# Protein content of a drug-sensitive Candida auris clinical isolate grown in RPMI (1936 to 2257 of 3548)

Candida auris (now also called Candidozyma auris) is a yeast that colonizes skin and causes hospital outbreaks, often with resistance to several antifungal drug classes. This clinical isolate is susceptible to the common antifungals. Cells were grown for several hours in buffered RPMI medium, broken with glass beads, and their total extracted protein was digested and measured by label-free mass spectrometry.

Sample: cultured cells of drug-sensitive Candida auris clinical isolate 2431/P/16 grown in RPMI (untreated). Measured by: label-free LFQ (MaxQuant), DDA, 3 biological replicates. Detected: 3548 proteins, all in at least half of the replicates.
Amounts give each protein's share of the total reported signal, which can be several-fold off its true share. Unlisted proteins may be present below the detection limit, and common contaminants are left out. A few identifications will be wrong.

Rank	Gene name	Protein	Share (ppm)	Seen in
1936	B9J08_001993	Cytochrome c oxidase assembly protein CtaG/Cox11	46	3/3
1937	B9J08_004549	P/Homo B domain-containing protein	46	3/3
1938	B9J08_000105	Nudix hydrolase domain-containing protein	46	3/3
1939	B9J08_004060	Uncharacterized protein	46	3/3
1940	B9J08_003358	CinA domain-containing protein	46	3/3
1941	ADI1	1,2-dihydroxy-3-keto-5-methylthiopentene dioxygenase	46	3/3
1942	B9J08_001314	Uncharacterized protein	46	3/3
1943	B9J08_000417	DH domain-containing protein	46	3/3
1944	B9J08_004024	Nuclear transport factor 2	46	3/3
1945	B9J08_000030	Uncharacterized protein	46	3/3
1946	B9J08_004811	mRNA cap guanine-N7 methyltransferase	45	3/3
1947	B9J08_002359	Actin patches distal protein 1	45	3/3
1948	B9J08_000815	WD_REPEATS_REGION domain-containing protein	45	3/3
1949	B9J08_001824	Protein kinase domain-containing protein	45	3/3
1950	B9J08_004388	PUM-HD domain-containing protein	45	3/3
1951	B9J08_000214	NET1-associated nuclear protein 1	45	3/3
1952	B9J08_001846	NTF2 domain-containing protein	45	3/3
1953	B9J08_003555	Trafficking protein particle complex subunit	45	3/3
1954	B9J08_000993	Transcription factor CBF/NF-Y/archaeal histone domain-containing protein	45	3/3
1955	B9J08_000257	U3 small nucleolar RNA-associated protein 6 N-terminal domain-containing protein	45	3/3
1956	B9J08_000137	Transcription initiation factor IIF subunit beta	45	3/3
1957	B9J08_001848	N-acetyltransferase domain-containing protein	45	3/3
1958	B9J08_000863	4-aminobutyrate aminotransferase	45	3/3
1959	B9J08_005426	WD_REPEATS_REGION domain-containing protein	45	3/3
1960	B9J08_005520	Uricase	45	3/3
1961	B9J08_000807	Uncharacterized protein	45	3/3
1962	B9J08_000734	Large ribosomal subunit protein bL21m	44	3/3
1963	B9J08_005088	Peptide hydrolase	44	3/3
1964	B9J08_000610	Beige/BEACH domain protein	44	3/3
1965	B9J08_001979	DNA-directed RNA polymerases I, II, and III subunit RPABC3	44	3/3
1966	B9J08_000182	C3H1-type domain-containing protein	44	3/3
1967	B9J08_000213	dynamin GTPase	44	3/3
1968	B9J08_003820	FCP1 homology domain-containing protein	44	3/3
1969	B9J08_004151	Uncharacterized protein	44	3/3
1970	B9J08_001036	Uncharacterized protein	44	3/3
1971	B9J08_004555	Conserved oligomeric Golgi complex subunit 5	44	3/3
1972	B9J08_002162	Histone chaperone RTT106	44	3/3
1973	B9J08_000527	Vacuolar protein-sorting-associated protein 46	44	3/3
1974	B9J08_002189	HAD hydrolase	44	3/3
1975	B9J08_000884	Proteasome assembly chaperone 3	44	3/3
1976	B9J08_004275	Uncharacterized protein	44	3/3
1977	B9J08_004922	Uncharacterized protein	44	3/3
1978	B9J08_002911	Calcium-binding protein NCS-1	44	3/3
1979	B9J08_001863	Cytochrome oxidase assembly protein	44	3/3
1980	B9J08_003559	J domain-containing protein	44	3/3
1981	B9J08_003427	Uncharacterized protein	44	3/3
1982	B9J08_000571	Uncharacterized protein	43	3/3
1983	COQ4	Ubiquinone biosynthesis protein COQ4, mitochondrial	43	3/3
1984	B9J08_002837	Transcriptional coactivator p15 (PC4) C-terminal domain-containing protein	43	3/3
1985	B9J08_003544	Tricarboxylate transport protein	43	3/3
1986	B9J08_005062	Amidase	43	3/3
1987	B9J08_001554	Derlin	43	3/3
1988	B9J08_000682	Glyoxalase II	43	3/3
1989	DRE2	Fe-S cluster assembly protein DRE2	43	3/3
1990	B9J08_002494	Importin N-terminal domain-containing protein	43	3/3
1991	B9J08_001743	Pal1 cell morphology protein	43	3/3
1992	B9J08_001139	18S rRNA biogenesis protein RCL1	43	3/3
1993	B9J08_001046	Ribosomal protein L13	43	3/3
1994	B9J08_005498	Alpha/beta hydrolase fold-3 domain-containing protein	43	3/3
1995	B9J08_003553	FAD-binding PCMH-type domain-containing protein	43	3/3
1996	B9J08_001645	Cystathionine beta-lyase	43	3/3
1997	B9J08_000699	U3 small nucleolar ribonucleoprotein IMP3	43	3/3
1998	B9J08_000874	Fumarate reductase	43	3/3
1999	B9J08_003037	Uncharacterized protein	43	3/3
2000	B9J08_002054	RNA polymerase II-associated protein RBA50	43	3/3
2001	B9J08_002364	Presequence translocated-associated motor subunit PAM17	43	3/3
2002	B9J08_005003	Casein kinase II subunit alpha	43	3/3
2003	B9J08_000520	Lgl_C domain-containing protein	43	3/3
2004	B9J08_001192	Uncharacterized protein	43	3/3
2005	B9J08_005467	ER membrane protein complex subunit 3	42	3/3
2006	B9J08_003572	Vanadate resistance protein	42	3/3
2007	B9J08_005234	Nucleoporin Nup120/160 beta-propeller domain-containing protein	42	3/3
2008	B9J08_001393	Holocytochrome c-type synthase	42	3/3
2009	B9J08_005200	Uncharacterized protein	42	2/3
2010	B9J08_002439	Ubiquinone biosynthesis protein	42	3/3
2011	B9J08_004874	GTP--RNA guanylyltransferase	42	3/3
2012	B9J08_002123	Mannosyltransferase OCH1	42	3/3
2013	B9J08_005419	Uncharacterized protein	42	3/3
2014	B9J08_001347	Rho-GAP domain-containing protein	42	3/3
2015	B9J08_002179	t-SNARE coiled-coil homology domain-containing protein	42	3/3
2016	B9J08_005402	Exocyst complex component EXO84	42	3/3
2017	B9J08_001651	Casein kinase II subunit beta	42	3/3
2018	B9J08_002480	Uncharacterized protein	42	3/3
2019	B9J08_004700	RanBD1 domain-containing protein	42	3/3
2020	B9J08_001419	Uncharacterized protein	42	3/3
2021	B9J08_005039	1-(5-phosphoribosyl)-5-[(5-phosphoribosylamino)methylideneamino] imidazole-4-carboxamide isomerase	42	3/3
2022	B9J08_000495	USP domain-containing protein	42	3/3
2023	B9J08_005337	ACB domain-containing protein	42	3/3
2024	B9J08_004728	Uncharacterized protein	42	3/3
2025	B9J08_003032	Tafazzin family protein	42	3/3
2026	B9J08_003869	Superoxide dismutase 1 copper chaperone	42	3/3
2027	B9J08_001887	5-aminolevulinate synthase	42	3/3
2028	B9J08_000408	UDP-glucose:glycoprotein glucosyltransferase	42	3/3
2029	B9J08_003171	Metallo-beta-lactamase domain-containing protein	42	3/3
2030	B9J08_004143	Uncharacterized protein	42	3/3
2031	B9J08_002299	Decapping nuclease	41	3/3
2032	B9J08_000809	DUF1892 domain-containing protein	41	3/3
2033	LSM1	U6 snRNA-associated Sm-like protein LSm1	41	3/3
2034	B9J08_000409	Methylenetetrahydrofolate reductase	41	3/3
2035	B9J08_000175	Calcium-translocating P-type ATPase, PMCA-type	41	3/3
2036	B9J08_003021	WD_REPEATS_REGION domain-containing protein	41	3/3
2037	B9J08_004594	Nucleoporin NDC1	41	3/3
2038	B9J08_002160	Ubiquitin carboxyl-terminal hydrolase	41	3/3
2039	B9J08_005167	Uncharacterized protein	41	3/3
2040	B9J08_003700	Raptor_N domain-containing protein	41	3/3
2041	B9J08_005010	DNA-directed RNA polymerases I and III subunit RPAC1	41	3/3
2042	B9J08_001568	Uncharacterized protein	41	3/3
2043	B9J08_000332	Nuclear pore complex protein	41	3/3
2044	B9J08_000739	Mitochondrial import inner membrane translocase subunit TIM54	41	3/3
2045	B9J08_004034	Uncharacterized protein	41	3/3
2046	B9J08_004219	Ribosome biogenesis protein NSA1	41	3/3
2047	B9J08_000132	Mannan polymerase II complex ANP1 subunit	40	3/3
2048	B9J08_003124	Uncharacterized protein	40	3/3
2049	B9J08_002357	Altered inheritance of mitochondria protein 24, mitochondrial	40	3/3
2050	B9J08_001564	UBC core domain-containing protein	40	3/3
2051	B9J08_005158	Carbohydrate kinase PfkB domain-containing protein	40	3/3
2052	B9J08_004150	Chitin synthase	40	3/3
2053	B9J08_000954	Uncharacterized protein	40	3/3
2054	B9J08_005401	LisH domain-containing protein	40	3/3
2055	B9J08_005409	DNL-type domain-containing protein	40	3/3
2056	B9J08_001511	PH domain-containing protein	40	3/3
2057	B9J08_000883	Ribosome biogenesis protein NOP53	40	3/3
2058	B9J08_005344	BZIP domain-containing protein	40	3/3
2059	B9J08_002114	Histidinol-phosphatase	40	3/3
2060	B9J08_000253	DAO domain-containing protein	40	3/3
2061	B9J08_003001	Exocyst complex component SEC5	40	3/3
2062	B9J08_002068	AMPKBI domain-containing protein	40	3/3
2063	B9J08_001328	Peptidylprolyl isomerase	40	3/3
2064	B9J08_000428	tRNA pseudouridine(55) synthase	40	3/3
2065	B9J08_002137	Inner nuclear membrane protein SRC1	40	3/3
2066	B9J08_000944	NAD(P)H-hydrate epimerase	40	3/3
2067	B9J08_002713	Peroxisomal membrane protein 4	40	3/3
2068	B9J08_002366	Peroxidase	40	3/3
2069	B9J08_000752	Histone deacetylase	40	3/3
2070	B9J08_003178	Conserved oligomeric Golgi complex subunit 6	40	3/3
2071	B9J08_003890	tRNA (guanine(9)-N1)-methyltransferase	40	3/3
2072	B9J08_000820	Hcy-binding domain-containing protein	40	3/3
2073	B9J08_001007	DNA-directed RNA polymerase subunit	39	3/3
2074	B9J08_000651	Actin-related protein 8	39	3/3
2075	B9J08_003823	DUF292-domain-containing protein	39	3/3
2076	B9J08_002926	ABC1 domain-containing protein	39	3/3
2077	B9J08_005219	Uso1_p115_head domain-containing protein	39	3/3
2078	B9J08_002165	Uncharacterized protein	39	3/3
2079	B9J08_002496	Protein kinase domain-containing protein	39	3/3
2080	B9J08_002511	Uncharacterized protein	39	3/3
2081	B9J08_002682	Mitogen-activated protein kinase	39	3/3
2082	B9J08_003379	Elongin-C	39	3/3
2083	COQ3	Ubiquinone biosynthesis O-methyltransferase, mitochondrial	39	3/3
2084	B9J08_005578	FGGY_N domain-containing protein	39	3/3
2085	B9J08_004439	Peroxin-7	39	3/3
2086	B9J08_005476	DNA replication licensing factor MCM2	39	3/3
2087	B9J08_000957	Mitochondrial import inner membrane translocase subunit Tim21	39	3/3
2088	B9J08_001627	VPS9 domain-containing protein	39	3/3
2089	B9J08_000935	PX domain-containing protein	39	3/3
2090	B9J08_005330	Protein kinase domain-containing protein	39	2/3
2091	B9J08_001561	Translation initiation factor IF-2	39	3/3
2092	B9J08_002998	LAA1-like C-terminal TPR repeats domain-containing protein	39	3/3
2093	B9J08_000359	Vacuolar protein sorting 55	39	3/3
2094	B9J08_001051	UBA domain-containing protein	39	3/3
2095	MED11	Mediator of RNA polymerase II transcription subunit 11	39	3/3
2096	B9J08_001811	Uncharacterized protein	39	3/3
2097	B9J08_005310	DNA_MISMATCH_REPAIR_2 domain-containing protein	39	3/3
2098	B9J08_001808	PX domain-containing protein	39	3/3
2099	B9J08_001754	TIP120 domain-containing protein	39	3/3
2100	B9J08_001861	Very long-chain fatty acid transport protein	38	3/3
2101	RRT14	Regulator of rDNA transcription 14	38	3/3
2102	B9J08_000737	Mannosyltransferase	38	3/3
2103	B9J08_004723	Uncharacterized protein	38	3/3
2104	B9J08_004845	BTP domain-containing protein	38	3/3
2105	B9J08_002835	Endoplasmic reticulum transmembrane protein	38	3/3
2106	B9J08_003795	ATP-dependent RNA helicase DOB1	38	3/3
2107	B9J08_003406	Ribosomal RNA-processing protein 40	38	3/3
2108	B9J08_001634	Sec20 C-terminal domain-containing protein	38	3/3
2109	B9J08_001693	DNA polymerase epsilon catalytic subunit	38	3/3
2110	B9J08_004766	Phospholipid-transporting ATPase	38	3/3
2111	B9J08_003870	Cell differentiation protein rcd1	38	3/3
2112	B9J08_002089	DAO domain-containing protein	38	3/3
2113	B9J08_000962	Uncharacterized protein	38	2/3
2114	B9J08_001959	Histidine kinase	38	3/3
2115	B9J08_004666	DAO domain-containing protein	38	3/3
2116	B9J08_003562	Uncharacterized protein	38	3/3
2117	B9J08_000310	Uncharacterized protein	38	3/3
2118	URM1	Ubiquitin-related modifier 1	37	3/3
2119	B9J08_005051	Jacalin-type lectin domain-containing protein	37	3/3
2120	B9J08_000248	Serine/threonine-protein kinase RIO1	37	3/3
2121	B9J08_002888	CCR4-Not complex 3-5-exoribonuclease subunit Ccr4	37	3/3
2122	B9J08_001780	Exocyst complex component Sec6	37	3/3
2123	B9J08_002464	Uncharacterized protein	37	3/3
2124	B9J08_003151	SH3 domain-containing protein	37	3/3
2125	B9J08_000538	N-acetyltransferase domain-containing protein	37	3/3
2126	B9J08_000180	MMS19 nucleotide excision repair protein	37	3/3
2127	B9J08_004619	Transcription elongation factor S-II	37	3/3
2128	B9J08_003485	tRNA (guanine(26)-N(2))-dimethyltransferase	37	3/3
2129	B9J08_005508	Nuclear pore complex protein Nup85	37	3/3
2130	B9J08_005500	CID domain-containing protein	37	3/3
2131	B9J08_000283	Secondary thiamine-phosphate synthase enzyme	37	3/3
2132	B9J08_001728	Endoplasmic reticulum-Golgi intermediate compartment protein	37	3/3
2133	B9J08_002260	Uncharacterized protein	37	3/3
2134	B9J08_002101	Uncharacterized protein	37	3/3
2135	B9J08_000392	ThiF domain-containing protein	37	3/3
2136	B9J08_004650	Mannosyltransferase	37	3/3
2137	B9J08_000288	Protein kinase C	37	3/3
2138	B9J08_004397	Type 2A phosphatase activator TIP41	37	3/3
2139	B9J08_003264	RNA-binding protein VTS1	37	3/3
2140	B9J08_003390	Cyclin	37	3/3
2141	B9J08_004654	tRNA (adenine(58)-N(1))-methyltransferase catalytic subunit TRM61	37	3/3
2142	B9J08_000929	Uncharacterized protein	37	3/3
2143	B9J08_000971	NUP214 domain-containing protein	37	3/3
2144	HER2	Glutamyl-tRNA(Gln) amidotransferase subunit A, mitochondrial	37	3/3
2145	B9J08_004904	Uncharacterized protein	37	3/3
2146	B9J08_001394	Uncharacterized protein	37	3/3
2147	B9J08_003410	Defective in cullin neddylation protein	37	3/3
2148	B9J08_000631	Exocyst complex component Sec10	36	3/3
2149	B9J08_000481	Uncharacterized protein	36	3/3
2150	B9J08_005514	t-SNARE coiled-coil homology domain-containing protein	36	3/3
2151	B9J08_001384	SBDS family rRNA metabolism protein	36	3/3
2152	B9J08_001255	Alpha-glucosidase	36	3/3
2153	B9J08_002183	Chitinase	36	3/3
2154	B9J08_002014	Trafficking protein particle complex subunit	36	3/3
2155	B9J08_002374	Mannosyltransferase OCH1	36	3/3
2156	B9J08_003106	EF-hand domain-containing protein	36	3/3
2157	B9J08_004409	Rhodanese domain-containing protein	36	3/3
2158	B9J08_004363	Ubiquitin carboxyl-terminal hydrolase	36	3/3
2159	B9J08_002614	Uncharacterized protein	36	3/3
2160	B9J08_002991	Cupin_5 domain-containing protein	36	3/3
2161	B9J08_004984	Uncharacterized protein	36	3/3
2162	B9J08_001586	Component of oligomeric Golgi complex 3	36	3/3
2163	B9J08_005048	WD_REPEATS_REGION domain-containing protein	36	3/3
2164	B9J08_003471	Bud site selection protein RAX2	36	3/3
2165	B9J08_003092	Alpha-1,2-mannosyltransferase	36	3/3
2166	B9J08_003952	DUF2423 domain-containing protein	36	3/3
2167	B9J08_004484	Uncharacterized protein	36	3/3
2168	B9J08_003040	Metal ion transporter	36	3/3
2169	B9J08_000862	HTH myb-type domain-containing protein	36	3/3
2170	B9J08_005398	General transcription and DNA repair factor IIH subunit TFB4	36	3/3
2171	B9J08_002667	Nucleoporin	36	3/3
2172	B9J08_005077	Chitin synthase	36	3/3
2173	B9J08_003633	Peroxisomal ATPase PEX6	36	3/3
2174	B9J08_002194	V-SNARE coiled-coil homology domain-containing protein	36	3/3
2175	B9J08_000984	non-specific serine/threonine protein kinase	36	3/3
2176	B9J08_000135	Pre-mRNA-splicing factor 18	35	3/3
2177	B9J08_001876	Alpha-ribazole phosphatase	35	3/3
2178	B9J08_002708	Homoserine O-acetyltransferase	35	3/3
2179	B9J08_001827	Pyridoxal kinase	35	3/3
2180	B9J08_003832	Uncharacterized protein	35	3/3
2181	B9J08_000093	EF-hand domain-containing protein	35	3/3
2182	B9J08_002009	CP-type G domain-containing protein	35	3/3
2183	B9J08_004405	CTLH domain-containing protein	35	3/3
2184	B9J08_000494	SPX domain-containing protein	35	3/3
2185	B9J08_002856	Chitin synthase	35	3/3
2186	B9J08_002907	Ribosomal RNA-processing protein 1	35	3/3
2187	B9J08_005059	Cytokin_check_N domain-containing protein	35	3/3
2188	B9J08_002287	Tr-type G domain-containing protein	35	3/3
2189	B9J08_001558	TauD domain-containing protein	35	3/3
2190	B9J08_002253	RRM domain-containing protein	35	3/3
2191	B9J08_003855	BRCT domain-containing protein	35	3/3
2192	UTR4	Enolase-phosphatase E1	35	3/3
2193	B9J08_005154	Uncharacterized protein	35	3/3
2194	B9J08_003384	Ribosomal protein S18	35	3/3
2195	B9J08_005464	Peroxin-1	35	3/3
2196	B9J08_003289	AB hydrolase-1 domain-containing protein	35	3/3
2197	B9J08_002898	Uncharacterized protein	35	3/3
2198	MDE1	Methylthioribulose-1-phosphate dehydratase	35	3/3
2199	B9J08_003720	TATA-binding protein-associated factor mot1	35	3/3
2200	B9J08_000872	Component of oligomeric Golgi complex 4	35	3/3
2201	B9J08_003687	Brix domain-containing protein	35	3/3
2202	B9J08_004487	Dilute domain-containing protein	34	3/3
2203	B9J08_000831	Cation/H+ exchanger transmembrane domain-containing protein	34	3/3
2204	B9J08_004398	Uncharacterized protein	34	3/3
2205	B9J08_002696	J domain-containing protein	34	3/3
2206	B9J08_000953	EKC/KEOPS complex subunit GON7	34	3/3
2207	B9J08_001909	Nuclear protein localization protein 4	34	3/3
2208	B9J08_002955	Vacuolar protein sorting-associated protein 35	34	3/3
2209	B9J08_003082	Ribosomal RNA-processing protein 7	34	3/3
2210	B9J08_000510	DH domain-containing protein	34	3/3
2211	B9J08_005555	Arrestin_N domain-containing protein	34	3/3
2212	B9J08_000311	RNase_PH domain-containing protein	34	3/3
2213	B9J08_002084	Uncharacterized protein	34	3/3
2214	MED8	Mediator of RNA polymerase II transcription subunit 8	34	3/3
2215	B9J08_003012	Uncharacterized protein	34	3/3
2216	B9J08_003518	Sodium/hydrogen antiporter	34	3/3
2217	B9J08_005110	DNA-directed RNA polymerase subunit beta	34	3/3
2218	B9J08_005218	p-aminobenzoic acid synthase	34	3/3
2219	B9J08_003214	Vacuolar protein sorting-associated protein 62	34	3/3
2220	B9J08_001163	Kri1_C domain-containing protein	34	3/3
2221	B9J08_003699	Uncharacterized protein	34	3/3
2222	B9J08_005366	Actin-related protein 5	34	3/3
2223	B9J08_001934	Shikimate_dh_N domain-containing protein	34	3/3
2224	B9J08_000330	Methyltransferase domain-containing protein	34	3/3
2225	B9J08_005452	Uncharacterized protein	34	3/3
2226	B9J08_005312	Ribosomal protein S6	34	3/3
2227	B9J08_001195	Uncharacterized protein	34	3/3
2228	B9J08_002602	C2H2-type domain-containing protein	34	3/3
2229	B9J08_005415	Sorting nexin MVP1	34	3/3
2230	B9J08_001797	Tyrosine--tRNA ligase	34	3/3
2231	B9J08_001683	Uncharacterized protein	34	3/3
2232	B9J08_002520	J domain-containing protein	34	3/3
2233	B9J08_003195	DUF1752 domain-containing protein	34	3/3
2234	B9J08_005307	3-phosphoadenylylsulfate reductase	34	3/3
2235	B9J08_003780	DNA-directed RNA polymerase subunit	34	3/3
2236	B9J08_001377	Brix domain-containing protein	34	3/3
2237	B9J08_001152	Transcription factor 25	34	3/3
2238	B9J08_000377	Aminoacyl-tRNA hydrolase	34	3/3
2239	EFM7	Protein N-terminal and lysine N-methyltransferase EFM7	33	3/3
2240	B9J08_001705	GPI transamidase component PIG-S	33	3/3
2241	B9J08_001682	Diacylglycerol O-acyltransferase	33	3/3
2242	B9J08_000827	Nudix hydrolase domain-containing protein	33	3/3
2243	B9J08_005238	5/3-nucleotidase SurE	33	3/3
2244	B9J08_004133	Proteasome activator BLM10	33	3/3
2245	B9J08_005388	PWWP domain-containing protein	33	3/3
2246	B9J08_001973	Uncharacterized protein	33	3/3
2247	B9J08_003335	Uncharacterized protein	33	3/3
2248	B9J08_000410	TLDc domain-containing protein	33	3/3
2249	B9J08_000880	Replication factor C subunit 1	33	3/3
2250	B9J08_002346	Phospholipid-transporting ATPase	33	3/3
2251	B9J08_004979	Uncharacterized protein	33	3/3
2252	B9J08_001335	Uncharacterized protein	33	3/3
2253	B9J08_002050	EKC/KEOPS complex subunit CGI121	33	3/3
2254	B9J08_004456	Bud emergence protein 1	33	3/3
2255	B9J08_002275	Ditrans,polycis-polyprenyl diphosphate synthase ((2E,6E)-farnesyldiphosphate specific)	33	3/3
2256	B9J08_003382	RRM domain-containing protein	33	3/3
2257	B9J08_005523	Pyrophosphate phospho-hydrolase	33	3/3